NCU08008 (Adenylyl cyclase-associated protein), Neurospora crassa

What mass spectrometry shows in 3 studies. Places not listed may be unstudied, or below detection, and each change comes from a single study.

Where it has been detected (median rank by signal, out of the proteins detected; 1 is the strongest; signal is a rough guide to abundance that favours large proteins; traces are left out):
  cultured cells — no. 650 of 3200 (2 studies, 470 to 840)
  conidia — no. 830 of 3600 (1 study)
  mycelium — no. 1000 of 3600 (1 study)